Bos taurus CPNE2 (Copine 2)

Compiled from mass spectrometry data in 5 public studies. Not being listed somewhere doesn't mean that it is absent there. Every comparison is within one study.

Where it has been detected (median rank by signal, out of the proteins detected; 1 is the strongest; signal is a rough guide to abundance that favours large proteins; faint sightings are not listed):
- granulosa cells | rank 250 of 4100 (1 study)
- endometrial epithelial cells | rank 980 of 1700 (1 study)
- milk somatic cells | rank 930 of 1500 (1 study)
- myoblasts | rank 1900 of 4800 (1 study)
- arcuate nucleus | rank 2600 of 4300 (1 study)

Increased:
- primary bovine myoblast lines derived from skeletal muscle and expanded in culture | conventional differentiation medium vs undifferentiated myoblasts in myoblast medium | 1.5× (n=2)